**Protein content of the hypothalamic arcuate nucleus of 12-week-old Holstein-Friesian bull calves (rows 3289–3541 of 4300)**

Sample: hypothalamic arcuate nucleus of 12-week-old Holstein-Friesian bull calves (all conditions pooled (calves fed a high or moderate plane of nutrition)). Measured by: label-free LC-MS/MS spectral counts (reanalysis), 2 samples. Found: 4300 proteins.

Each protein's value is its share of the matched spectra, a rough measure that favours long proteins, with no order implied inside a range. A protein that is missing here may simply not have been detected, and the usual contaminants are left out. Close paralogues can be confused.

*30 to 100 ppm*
Symbol,Protein id,Protein name
ABCD3,A0A3Q1LG95,ATP binding cassette subfamily D member 3
ABHD6,Q1LZ86,Monoacylglycerol lipase ABHD6
ACAD11,Q0P5G8,Acyl-CoA dehydrogenase family member 11
ACAP2,A0AAA9TC46,"Arf-GAP with coiled-coil, ANK repeat and PH domain-containing protein"
ACOX1,Q3SZP5,Peroxisomal acyl-coenzyme A oxidase 1
ADCYAP1,Q29W19,Pituitary adenylate cyclase-activating polypeptide
ADGRE5,Q8SQA4,Adhesion G protein-coupled receptor E5
ADO,G3MZK0,2-aminoethanethiol dioxygenase
ADRM1,A1L5A6,Proteasomal ubiquitin receptor ADRM1
AHCTF1,A0ABI0NZI5,AT-hook containing transcription factor 1
AIF1L,A0A3Q1LZC1,Allograft inflammatory factor 1
AKAP8L,F1MMW4,A-kinase anchoring protein 8 like
ALDH16A1,A6QR56,Aldehyde dehydrogenase family 16 member A1
ALG1,F1N2J7,Chitobiosyldiphosphodolichol beta-mannosyltransferase
ALOX5,F1MQ78,Polyunsaturated fatty acid 5-lipoxygenase
ANKRD17,F1MI56,Ankyrin repeat domain-containing protein 17
ANP32E,Q0VCH0,Acidic leucine-rich nuclear phosphoprotein 32 family member
AP1M2,Q3SYW1,AP-1 complex subunit mu-2
ARHGEF11,A0A3Q1LNE2,Rho guanine nucleotide exchange factor 11
ARHGEF17,E1BP14,Rho guanine nucleotide exchange factor 17
ARL6IP1,A0AAA9T4I3,ADP ribosylation factor like GTPase 6 interacting protein 1
ASAP2,F1MKZ2,"ArfGAP with SH3 domain, ankyrin repeat and PH domain 2"
ATP6AP2,P81134,Renin receptor
BCKDHB,P21839,"2-oxoisovalerate dehydrogenase subunit beta, mitochondrial"
BICD2,G3N3P0,BICD cargo adaptor 2
BLOC1S1,Q2NKW0,Biogenesis of lysosome-related organelles complex 1 subunit 1
BMPR2,A0A3Q1LP90,Bone morphogenetic protein receptor type-2
BNIP3L,Q3T013,BCL2/adenovirus E1B 19 kDa protein-interacting protein 3-like
BoLA-DQB,Q9TVC8,"BoLa class II histocompatibility antigen, DQB*0101 beta chain"
BRSK2,A0AAA9SHN8,BR serine/threonine kinase 2
BTD,A6QQ07,Biotinidase
C19H17orf75,E1BCP5,Chromosome 19 C17orf75 homolog
C1S,Q0VCX1,Complement C1s subcomponent
CAMSAP3,E1BPZ9,Calmodulin regulated spectrin associated protein family member 3
CARKL,Q1JPE3,Sedoheptulokinase
CCDC51,Q5E9Q3,Mitochondrial potassium channel
CCS,E1BE86,Copper chaperone for superoxide dismutase
CDH5,Q6URK6,Cadherin-5
CFAP36,Q3ZC62,Cilia- and flagella-associated protein 36
CFDP1,Q8HXY9,Craniofacial development protein 1
CLVS2,E1BHP4,Clavesin-2
CNBP,Q3T0Q6,CCHC-type zinc finger nucleic acid binding protein
CNOT3,E1BCS1,CCR4-NOT transcription complex subunit 3
CNPY3,Q0P5N1,Protein canopy homolog 3
COA1,A0AAA9SDW3,Cytochrome c oxidase assembly factor 1
COL3A1,P04258,Collagen alpha-1(III) chain
COMTD1,A4IFU3,COMTD1 protein
COQ5,Q0P5A2,"2-methoxy-6-polyprenyl-1,4-benzoquinol methylase, mitochondrial"
CPSF7,F1MU62,Cleavage and polyadenylation specificity factor subunit 7
CRACD,F1MW73,Capping protein inhibiting regulator of actin dynamics
CRBN,Q0P564,Protein cereblon
CST6,Q5DPW9,Cystatin E/M
CTSH,Q3T0I2,Pro-cathepsin H
CTSL,P25975,Procathepsin L
CUX1,F1N693,Homeobox protein cut-like
CYBC1,Q3SZM3,Cytochrome b-245 chaperone 1
CYP27A1,F6QQE8,Cytochrome P450 family 27 subfamily A member 1
DCAF8,F1N3H0,DDB1 and CUL4 associated factor 8
DIS3L2,E1B7R0,DIS3-like exonuclease 2
DKKL1,A0A3Q1MP85,Dickkopf like acrosomal protein 1
DNAJC5,Q29455,DnaJ homolog subfamily C member 5
DNASE2,P56541,Deoxyribonuclease-2-alpha
EDIL3,A0A3Q1LZC5,EGF-like repeat and discoidin I-like domain-containing protein 3
EFR3A,F1MLD7,Protein EFR3 homolog A
EMC3,Q3ZCB8,ER membrane protein complex subunit 3
EOGT,A0JND3,EGF domain-specific O-linked N-acetylglucosamine transferase
ERMN,Q3ZBR9,Ermin
EVL,A0A3Q1MM84,Ena/VASP-like protein
FAH,A5PKH3,Fumarylacetoacetase
FAHD1,Q2HJ98,"Oxaloacetate tautomerase FAHD1, mitochondrial"
FAM151B,A0A3Q1N8K4,Family with sequence similarity 151 member B
FAM177A1,A6QLZ5,Protein FAM177A1
FAM20B,F6RNG7,FAM20B glycosaminoglycan xylosylkinase
FAM98A,F1N0S9,Family with sequence similarity 98 member A
FBXO22,A5PJX0,F-box protein 22
FIBP,F6RM59,FGF1 intracellular binding protein
FUT8,Q9N0W2,"Alpha-(1,6)-fucosyltransferase"
GALK2,A0AAA9SZH8,N-acetylgalactosamine kinase
GALNT16,A6QLD9,Polypeptide N-acetylgalactosaminyltransferase
GATM,Q2HJ74,"Glycine amidinotransferase, mitochondrial"
GCA,F1N7I6,Grancalcin
GGA3,G5E690,"Golgi associated, gamma adaptin ear containing, ARF binding protein 3"
GLRX,P10575,Glutaredoxin-1
GNRH1,Q0VBW7,Progonadoliberin
GOLGA5,A5D7A5,Golgin subfamily A member 5
GPR158,E1BBQ2,Metabotropic glycine receptor
GRM5,G3N1H2,Metabotropic glutamate receptor 5
GSK3A,A0ABI0NZK4,[tau protein] kinase
GSTT1,Q2NL00,Glutathione S-transferase theta-1
GTF2F2,Q2T9L9,General transcription factor IIF subunit 2
GULP1,A0A3Q1M7N7,PTB domain-containing engulfment adapter protein 1
HID1,A0AAF6DLN3,HID1 domain containing
HMGN1,P02316,Non-histone chromosomal protein HMG-14
HMOX1,Q5E9F2,Heme oxygenase 1
HSPBP1,Q2KJ77,Hsp70-binding protein 1
IFT140,E1B860,Intraflagellar transport protein 140 homolog
IFT27,Q0VCN3,Intraflagellar transport protein 27 homolog
IFT74,A0AAA9TKX2,Intraflagellar transport 74
IMPACT,A7YY45,Protein IMPACT
INF2,A0AAA9SIE1,Inverted formin-2
INPP1,P21327,Inositol polyphosphate 1-phosphatase
INPPL1,E1BBJ7,"Phosphatidylinositol 3,4,5-trisphosphate 5-phosphatase 2"
INTS13,A0A3Q1M7G4,Integrator complex subunit 13
ISCA1,Q3SZG8,"Iron-sulfur cluster assembly 1 homolog, mitochondrial"
ISLR,A4IFA6,Immunoglobulin superfamily containing leucine-rich repeat protein
ISOC1,A6QLY4,Isochorismatase domain-containing protein 1
ITGA3,F1MMS9,Integrin alpha-3
ITGB8,F1MVW3,Integrin beta
ITM2B,Q3T0P7,Integral membrane protein 2B
ITPR3,Q8WN95,"Inositol 1,4,5-trisphosphate-gated calcium channel ITPR3"
KCNAB2,Q27955,Voltage-gated potassium channel subunit beta-2
KCTD1,Q2HJ48,BTB/POZ domain-containing protein KCTD1
KIF5A,A0A3Q1MWH8,Kinesin family member 5A
KPNA1,A2VE08,Importin subunit alpha-5
LAMP1,Q05204,Lysosome-associated membrane glycoprotein 1
LIN7C,Q0P5F3,Protein lin-7 homolog C
LOC100300059,A0AAA9TBA1,Carboxylesterase type B domain-containing protein
LOC104968484,G3N188,Ig-like domain-containing protein
LOC506828,F1MJK3,Pregnancy zone protein
LOC534155,A0AAA9T1Y3,Polypyrimidine tract-binding protein 3
LPIN2,A0A3Q1LV95,phosphatidate phosphatase
LRCH3,E1BGP1,Leucine rich repeats and calponin homology domain containing 3
LRRC4B,E1BPK8,Leucine rich repeat containing 4B
LRRC8A,Q08E42,Volume-regulated anion channel subunit LRRC8A
LYPLA2,A0AAA9S0E0,palmitoyl-protein hydrolase
MAGI2,A0AAA9SUS7,"Membrane-associated guanylate kinase, WW and PDZ domain-containing protein 2"
MAGT1,G3MY77,Dolichyl-diphosphooligosaccharide--protein glycosyltransferase subunit MAGT1
MCRIP1,A8E4M4,Mapk-regulated corepressor-interacting protein 1
MGC160092,A5PJL7,MGC160092 protein
MIEN1,Q148C8,Migration and invasion enhancer 1
MPZ,P10522,Myelin protein P0
MRPL1,A6QPQ5,Large ribosomal subunit protein uL1m
MRPL44,Q2KIS2,Large ribosomal subunit protein mL44
MRPL46,Q3SZ22,Large ribosomal subunit protein mL46
MRPS23,Q2NL27,Small ribosomal subunit protein mS23
MXRA7,A0A3Q1MG99,Matrix-remodeling-associated protein 7 helical domain-containing protein
NAGLU,G3MXZ7,Alpha-N-acetylglucosaminidase
NCKAP1L,A0AAA9TQN4,NCK associated protein 1 like
NELFB,G5E5S2,Negative elongation factor complex member B
NFKB1,A0AAA9T8S7,Nuclear factor NF-kappa-B p105 subunit
NOLA1,Q58DP8,H/ACA ribonucleoprotein complex subunit
NPDC1,A0AAA9TY96,"Neural proliferation, differentiation and control 1"
NRDC,A0A3Q1LY70,Nardilysin
NUDT2,Q29RJ1,Bis(5'-nucleosyl)-tetraphosphatase [asymmetrical]
NUFIP2,A0AAA9TDA2,Nuclear FMR1 interacting protein 2
NUP160,F1MZR0,Nucleoporin 160
NUP35,F6QU27,Nucleoporin NUP53
NUP37,E1BD42,Nucleoporin Nup37
OGFRL1,F1N3J9,Opioid growth factor receptor like 1
OSBPL6,A0A3Q1LQK8,Oxysterol-binding protein
OSBPL9,Q0P5N3,Oxysterol-binding protein
PACS2,A0A3Q1M0V4,Phosphofurin acidic cluster sorting protein 2
PAF1,Q2KJ14,RNA polymerase II-associated factor 1 homolog
PALS2,F1MU05,"Protein associated with LIN7 2, MAGUK p55 family member"
PAPOLA,P25500,Poly(A) polymerase alpha
PCBP2,A0AAA9SYD5,Poly(rC) binding protein 2
PCSK2,Q9GLR0,Neuroendocrine convertase 2
PDE1A,P14100,"Dual specificity calcium/calmodulin-dependent 3',5'-cyclic nucleotide phosphodiesterase 1A"
PEG10,A0AAA9TQR4,Paternally expressed 10
PIR,A6QQH1,Pirin
PITPNC1,A0AAA9SJD4,Cytoplasmic phosphatidylinositol transfer protein 1
PKP4,F1MJ11,Plakophilin 4
PLCD3,A0AAA9SDK5,Phosphoinositide phospholipase C
PLVAP,Q3ZC85,Plasmalemma vesicle associated protein
POLR2G,Q5E9B8,DNA-directed RNA polymerase II subunit RPB7
PPM1H,A0AAA9S7P9,"Protein phosphatase, Mg2+/Mn2+ dependent 1H"
PPOX,P56602,Protoporphyrinogen oxidase
PPP1R14A,E1BE60,Protein phosphatase 1 regulatory subunit 14
PPP1R16A,A0AAA9U0L6,Protein phosphatase 1 regulatory subunit 16A
PPP2R5C,A0ABI0NVY9,Serine/threonine-protein phosphatase 2A 56 kDa regulatory subunit
PRKG1,P00516,cGMP-dependent protein kinase 1
PRUNE1,Q5E9Y6,Exopolyphosphatase PRUNE1
PTP4A2,A6QL75,PTP4A2 protein
PTPRF,A7MBJ4,Receptor-type tyrosine-protein phosphatase F
PTRHD1,Q3SZ85,Putative peptidyl-tRNA hydrolase PTRHD1
Q1LZF3,Q1LZF3,UPF0449 protein C19orf25 homolog
Q58CU6,Q58CU6,Uncharacterized protein C1orf198 homolog
QPCT,Q28120,Glutaminyl-peptide cyclotransferase
RAB33B,A4FUD7,small monomeric GTPase
RABL6,Q08DA0,Rab-like protein 6
RAP2A,E1BNQ3,Ras-related protein Rap-2
RAP2B,A4IFU2,Ras-related protein Rap-2
RB1CC1,E1BH45,RB1-inducible coiled-coil protein 1
RBKS,A0AAA9S900,Ribokinase
RBM15,E1BFX6,RNA-binding protein 15
RBP4,P18902,Retinol-binding protein 4
RER1,A5PJ65,Protein RER1
RHOC,Q1RMJ6,Rho-related GTP-binding protein RhoC
RHOT2,Q5E9M9,Mitochondrial Rho GTPase 2
RILPL1,Q17QG3,RILP-like protein 1
RMC1,E1BHW7,Regulator of MON1-CCZ1
RNMT,F1MHQ5,mRNA cap guanine-N(7) methyltransferase
ROCK1,Q8MIT6,Rho-associated protein kinase 1
RPA2,F6RU89,Replication protein A 32 kDa subunit
RPL15,Q5EAD6,Large ribosomal subunit protein eL15
RPL34,F1ML72,Large ribosomal subunit protein eL34
RPS10,Q3T0F4,Small ribosomal subunit protein eS10
RPS13,Q56JX8,Small ribosomal subunit protein uS15
RSL1D1,A4FV97,Ribosomal L1 domain-containing protein 1
RTF1,A0AAA9SAN2,RNA polymerase-associated protein RTF1 homolog
SAP18,Q3T022,Histone deacetylase complex subunit SAP18
SCAF4,A0A3Q1MTL1,SR-related CTD associated factor 4
SEC11A,P67810,Signal peptidase complex catalytic subunit SEC11A
SEC62,F1MUP3,Translocation protein SEC62
SFXN5,A0A3Q1MSZ0,Sidoreflexin
SGTB,E1BN39,Small glutamine-rich tetratricopeptide repeat-containing protein beta
SHH,F1MM97,Hedgehog protein
SIRT3,G5E521,NAD-dependent protein deacetylase
SLC25A20,Q3SZA4,Mitochondrial carnitine/acylcarnitine carrier protein
SLC39A6,A0AAA9TNK4,Zinc transporter ZIP6
SLC7A5,A0A3Q1LKY5,Solute carrier family 7 member 5
SMARCA1,A0AAA9T5D6,"SWI/SNF related, matrix associated, actin dependent regulator of chromatin, subfamily a, member 1"
SNAP29,Q0II86,Synaptosomal-associated protein 29
SNF8,A0A3Q1MMK5,Vacuolar-sorting protein SNF8
SPCS3,Q3SZU5,Signal peptidase complex subunit 3
SPTB,F1MKE9,Spectrin beta chain
SRP19,Q3ZBG7,Signal recognition particle 19 kDa protein
SST,P26917,Somatostatin
STAT2,E1B8Z4,Signal transducer and activator of transcription
STRBP,Q08E27,Spermatid perinuclear RNA-binding protein
SUPT5H,A0A3Q1MQ76,Transcription elongation factor SPT5
Syne-1,Q7YS00,Synaptic nuclear envelope protein
TARS3,A6QNM8,"Threonine--tRNA ligase 2, cytoplasmic"
TERF2IP,Q0VCT3,Telomeric repeat-binding factor 2-interacting protein 1
THY1,F6QMY2,Thy-1 membrane glycoprotein
TIMP2,P16368,Metalloproteinase inhibitor 2
TMEM11,A5D7N3,"Transmembrane protein 11, mitochondrial"
TMEM47,Q1JPA3,Transmembrane protein 47
TNS2,A0AAA9RZF9,Tensin 2
TOMM40,Q1LZB5,Mitochondrial import receptor subunit TOM40 homolog
TRAPPC11,A6QLC7,Trafficking protein particle complex subunit 11
TRAPPC12,A6QLC8,Trafficking protein particle complex subunit 12
TRIO,A0AAA9RWB8,non-specific serine/threonine protein kinase
TUBGCP3,E1BNG7,Tubulin gamma complex component 3
TXNDC15,A0AAA9TYR8,4a-hydroxytetrahydrobiopterin dehydratase
TXNDC17,A0AAA9T355,Thioredoxin domain-containing protein 17
TXNDC9,O18883,Thioredoxin domain-containing protein 9
UAP1,Q2KIC1,UDP-N-acetylhexosamine pyrophosphorylase
UBE2D2,Q1RMX2,Ubiquitin-conjugating enzyme E2 D2
UBE2G1,A2VE20,Ubiquitin-conjugating enzyme E2 G1
UBE2J1,F1MBQ2,Ubiquitin-conjugating enzyme E2 J1
UBE2R2,A0A3Q1MLB6,E2 ubiquitin-conjugating enzyme
UFD1,A0A3Q1N3E8,Ubiquitin recognition factor in ER-associated degradation protein 1
UQCR10,P00130,Cytochrome b-c1 complex subunit 9
USP35,A0AAA9SJC0,Ubiquitin specific peptidase 35
USP46,A0AAA9RVP7,Ubiquitin carboxyl-terminal hydrolase
VMA22,Q3SZB5,Vacuolar ATPase assembly protein VMA22
VPS26C,A0AAA9TER0,Vacuolar protein sorting-associated protein 26C
WBP2,E1BGX4,WW domain binding protein 2
WDFY3,E1BPS3,WD repeat and FYVE domain-containing protein 3
WTAP,F1MN80,Pre-mRNA-splicing regulator WTAP
XIAP,G3MWG5,E3 ubiquitin-protein ligase XIAP
XRCC6,F1MMD5,X-ray repair cross-complementing protein 6